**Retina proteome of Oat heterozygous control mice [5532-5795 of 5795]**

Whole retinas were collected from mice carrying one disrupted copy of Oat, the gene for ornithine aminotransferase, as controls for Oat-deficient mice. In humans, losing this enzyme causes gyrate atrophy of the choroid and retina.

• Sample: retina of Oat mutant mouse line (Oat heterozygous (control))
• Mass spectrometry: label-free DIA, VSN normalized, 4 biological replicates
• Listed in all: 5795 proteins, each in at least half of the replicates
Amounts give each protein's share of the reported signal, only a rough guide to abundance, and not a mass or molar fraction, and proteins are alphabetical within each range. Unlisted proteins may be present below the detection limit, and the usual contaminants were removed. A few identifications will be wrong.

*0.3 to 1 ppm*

| Gene | Accession |
| --- | --- |
| Abl1 | P00520 |
| Acox3 | Q9EPL9 |
| Adgrb3 | Q80ZF8 |
| Anpep | P97449 |
| Atp2b4 | Q6Q477 |
| Bloc1s3 | Q5U5M8 |
| Cacna1b | O55017 |
| Cbx6 | Q9DBY5 |
| Cdh6 | P97326 |
| Cerk | Q8K4Q7 |
| Cpne4 | Q8BLR2 |
| Dapk3 | O54784 |
| Dcun1d1 | Q9QZ73 |
| Dhrs7 | Q9CXR1 |
| Dhx57 | Q6P5D3 |
| Dner | Q8JZM4 |
| Dph1 | Q5NCQ5 |
| Fsbp | Q8BKE5 |
| Heatr1 | G3X9B1 |
| Itga3 | Q62470 |
| Kbtbd4 | Q8R179 |
| Mcl1 | P97287 |
| Morc3 | F7BJB9 |
| Ncapd2 | Q8K2Z4 |
| Nek1 | P51954 |
| Nfkbib | Q60778 |
| Ormdl1 | Q921I0 |
| Prkrip1 | Q9CWV6 |
| Ranbp10 | Q6VN19 |
| Rnaset2a | C0HKG5 |
| Rock1 | P70335 |
| Rtn4ip1 | Q924D0 |
| S100a16 | Q9D708 |
| Sbf2 | E9PXF8 |
| Sesn3 | Q9CYP7 |
| Slc12a4 | Q9JIS8 |
| Slc25a24 | Q8BMD8 |
| Smc5 | Q8CG46 |
| Sorbs3 | Q9R1Z8 |
| Ssh1 | Q76I79 |
| Tle1 | Q62440 |
| Tns1 | E9Q0S6 |
| Trim36 | Q80WG7 |
| Trim41 | Q5NCC3 |
| Trmt6 | Q8CE96 |
| Unk | Q8BL48 |
| Vax2 | Q9WTP9 |

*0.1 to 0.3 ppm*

| Gene | Accession |
| --- | --- |
| Abca8a | Q8K442 |
| Actl6b | Q99MR0 |
| Agrn | A2ASQ1 |
| Aida | Q8C4Q6 |
| Amacr | O09174 |
| Amigo2 | Q80ZD9 |
| Ankrd46 | Q8BTZ5 |
| Ap5b1 | Q3TAP4 |
| Apc2 | Q9Z1K7 |
| Arhgap31 | A6X8Z5 |
| Atg4c | Q811C2 |
| Bltp3b | A2RSJ4 |
| Camk2a | P11798 |
| Cc2d2a | Q8CFW7 |
| Cd99l2 | Q8BIF0 |
| Cdadc1 | Q8BMD5 |
| Cdk5r2 | O35926 |
| Cluh | Q5SW19 |
| Cnnm2 | Q3TWN3 |
| Cntnap2 | Q9CPW0 |
| Commd1 | Q8K4M5 |
| Crcp | O35427 |
| Crtac1 | Q8R555 |
| D3Ertd751e | Q8BGN2 |
| Ddx49 | Q4FZF3 |
| Degs1 | O09005 |
| Dera | Q91YP3 |
| Dlg5 | E9Q9R9 |
| Dtx3 | Q80V91 |
| E2f4 | Q8R0K9 |
| Epb41l4a | P52963 |
| Ezh2 | Q61188 |
| Fam184b | Q0KK56 |
| Fbxo30 | Q8BJL1 |
| Fbxw8 | Q8BIA4 |
| Fitm2 | P59266 |
| Fndc3a | Q8BX90 |
| Fsd1 | Q7TPM6 |
| Fyn | P39688 |
| Galt | Q03249 |
| Gcdh | Q60759 |
| Gfer | P56213 |
| Gga3 | Q8BMI3 |
| Gnpat | P98192 |
| Gpr89 | Q8BS95 |
| Grid2 | Q61625 |
| Gxylt1 | Q3UHH8 |
| Hook2 | Q7TMK6 |
| Hscb | Q8K3A0 |
| Hsd17b7 | O88736 |
| Ica1 | P97411 |
| Il1rapl1 | P59823 |
| Inafm2 | A0A1L1STD6 |
| Ints12 | Q9D168 |
| Itm2c | Q91VK4 |
| Kalrn | A2CG49 |
| Kat2b | Q9JHD1 |
| Kcnh2 | O35219 |
| Khnyn | Q80U38 |
| Lamb2 | Q61292 |
| Lig4 | Q8BTF7 |
| Lin54 | Q571G4 |
| Lmf1 | Q3U3R4 |
| Lratd2 | D3YXJ5 |
| Lrrc8c | Q8R502 |
| Man1b1 | A2AJ15 |
| Mapkapk2 | P49138 |
| Mars2 | Q499X9 |
| Mrps5 | Q99N87 |
| Mrps9 | Q9D7N3 |
| Mtpap | Q9D0D3 |
| Naa40 | Q8VE10 |
| Ndufaf7 | Q9CWG8 |
| Nfic | P70255 |
| Ngdn | Q9DB96 |
| Niban1 | Q3UW53 |
| Nlrx1 | Q3TL44 |
| Noc4l | Q8BHY2 |
| Numb | Q9QZS3 |
| Nup50 | Q9JIH2 |
| Otud5 | Q3U2S4 |
| P0C913 | P0C913 |
| Pacsin3 | Q99JB8 |
| Pbx2 | O35984 |
| Phf12 | Q5SPL2 |
| Phf21b | Q8C966 |
| Pik3c2a | Q61194 |
| Plxna3 | P70208 |
| Plxnc1 | Q9QZC2 |
| Polr3e | Q9CZT4 |
| Pom121 | Q8K3Z9 |
| Pon1 | P52430 |
| Pop4 | Q9CR08 |
| Ppfia4 | B8QI36 |
| Prdm2 | A2A7B5 |
| Prim2 | P33610 |
| Prkab1 | Q9R078 |
| Prkab2 | Q6PAM0 |
| Prkcz | Q02956 |
| Psen1 | P49769 |
| Ptpn12 | P35831 |
| Pygl | Q9ET01 |
| Q8BGC1 | Q8BGC1 |
| Rcan3 | Q9JKK0 |
| Rem2 | Q8VEL9 |
| Rfk | Q8CFV9 |
| Rit1 | P70426 |
| Rrn3 | B2RS91 |
| Rrp8 | Q9DB85 |
| Rufy1 | Q8BIJ7 |
| Rxra | P28700 |
| Samd14 | Q8K070 |
| Sfswap | Q3USH5 |
| Shmt1 | P50431 |
| Slc12a7 | Q9WVL3 |
| Slc35e2a | Q8C811 |
| Spg11 | Q3UHA3 |
| Ssh2 | Q5SW75 |
| Szt2 | A2A9C3 |
| Tbc1d8b | A3KGB4 |
| Tbpl1 | P62340 |
| Tcf20 | Q9EPQ8 |
| Tecpr2 | Q3UH45 |
| Tgfbr1 | Q64729 |
| Tigd2 | Q0VBL1 |
| Tp53bp2 | Q8CG79 |
| Traf3 | Q60803 |
| Trak2 | Q6P9N8 |
| Trim24 | Q64127 |
| Trip10 | Q8CJ53 |
| Trmt61a | Q80XC2 |
| Ttc28 | Q80XJ3 |
| Ubn1 | Q4G0F8 |
| Uqcc5 | Q8C1Q6 |
| Uri1 | Q3TLD5 |
| Utp20 | Q5XG71 |
| Utp25 | Q8BTT6 |
| Utp3 | Q9JI13 |
| Vasn | Q9CZT5 |
| Vsx1 | Q91V10 |
| Wdr43 | Q6ZQL4 |
| Wdr55 | Q9CX97 |
| Zbtb1 | Q91VL9 |
| Zbtb20 | Q8K0L9 |
| Zc2hc1a | Q8BJH1 |
| Zfhx3 | Q61329 |
| Zfp956 | Q3UZY6 |
| Znf668 | Q8K2R5 |

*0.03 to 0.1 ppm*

| Symbol | Accession |
| --- | --- |
| Abcd2 | Q61285 |
| Ankh | Q9JHZ2 |
| Arhgef40 | Q3UPH7 |
| Bckdk | O55028 |
| Cacna1h | O88427 |
| Ccdc137 | Q8R0K4 |
| Ccnc | Q62447 |
| Cda | P56389 |
| Cfb | P04186 |
| Cnksr2 | Q80YA9 |
| Cntf | P51642 |
| Cyb5d2 | Q5SSH8 |
| Decr2 | Q9WV68 |
| Dis3l | Q8C0S1 |
| Edil3 | O35474 |
| Erich1 | E9PY43 |
| Fig4 | Q91WF7 |
| Gm20547 | B8JJN0 |
| Gna14 | P30677 |
| Hectd3 | Q3U487 |
| Hecw1 | Q8K4P8 |
| Hmgxb4 | Q80Y32 |
| Hsdl2 | Q2TPA8 |
| Inpp5k | Q8C5L6 |
| Lig1 | P37913 |
| Lrrfip1 | Q3UZ39 |
| Maip1 | Q8BHE8 |
| Med13 | Q5SWW4 |
| Med15 | Q924H2 |
| Mgrn1 | Q9D074 |
| Mrpl27 | Q99N92 |
| Mrps2 | Q924T2 |
| Osbpl3 | Q9DBS9 |
| Pcyt1b | Q811Q9 |
| Pja2 | Q80U04 |
| Plod1 | Q9R0E2 |
| Polr2i | P60898 |
| Psd3 | Q2PFD7 |
| Pus10 | Q9D3U0 |
| Selenon | D3Z2R5 |
| Selenoo | Q9DBC0 |
| Smn1 | P97801 |
| Sobp | Q0P5V2 |
| Tatdn2 | B7ZNL9 |
| Tbc1d9b | Q5SVR0 |
| Tfap2c | Q61312 |
| Tmem132a | Q922P8 |
| Tmem38b | Q9DAV9 |
| Ttc39b | Q8BYY4 |
| Wdr24 | Q8CFJ9 |
| Zfyve26 | Q5DU37 |
| Znf608 | Q56A10 |
| Zscan21 | Q07231 |

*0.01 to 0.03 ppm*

| Gene | Accession |
| --- | --- |
| Aplp1 | Q03157 |
| Atf6b | O35451 |
| Bmpr2 | O35607 |
| Ccdc97 | Q9DBT3 |
| Epha7 | Q61772 |
| Gabbr2 | Q80T41 |
| Glb1l | Q8VC60 |
| Islr | Q6GU68 |
| Klhl36 | Q8R124 |
| Otulin | Q3UCV8 |
| Psmd10 | Q9Z2X2 |
| Tle4 | Q62441 |
| Trip6 | Q9Z1Y4 |
| Ttf1 | Q62187 |
| Zfand3 | Q497H0 |

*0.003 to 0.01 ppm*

| Symbol | Protein id |
| --- | --- |
| Map7d2 | A2AG50 |